Biglycan (BGN) in Equus caballus

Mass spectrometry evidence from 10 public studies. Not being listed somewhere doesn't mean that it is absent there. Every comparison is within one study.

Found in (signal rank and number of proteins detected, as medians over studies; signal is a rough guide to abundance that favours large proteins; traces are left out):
- articular cartilage [#4 of 3000 (1 study)]
- superficial digital flexor tendon [#9 of 4600 (1 study)]
- deep digital flexor tendon [#10 of 3900 (1 study)]
- common digital extensor tendon [#21 of 3800 (1 study)]
- dental pulp [#46 of 880 (1 study)]
- endometrium [#140 of 2000 (1 study)]
- synovial fluid [#100 of 670 (1 study)]
- right ventricle [#770 of 4600 (1 study)]
- right atrium [#720 of 3900 (2 studies, 600 to 850)]
- myofibroblasts [#930 of 3200 (1 study)]
- left atrium [#1000 of 3100 (3 studies, 850 to 1100)]
- left ventricle [#1500 of 3600 (2 studies, 1300 to 1700)]

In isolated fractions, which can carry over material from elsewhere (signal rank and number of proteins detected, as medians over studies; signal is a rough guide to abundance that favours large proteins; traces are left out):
- myofibroblasts, culture medium [#35 of 610 (1 study)]
- superficial digital flexor tendon, fascicles [#26 of 230 (1 study)]
- co-culture, culture medium [#48 of 600 (1 study)]
- endometrial mesenchymal stem cells, culture medium [#55 of 230 (1 study)]
- superficial digital flexor tendon, interfascicular matrix [#100 of 370 (1 study)]

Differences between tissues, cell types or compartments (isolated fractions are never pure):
- deep digital flexor tendon vs common digital extensor tendon, in Equus caballus: 2.1-fold higher (n=19)
- superficial digital flexor tendon vs common digital extensor tendon, in Equus caballus: 2-fold higher (n=19)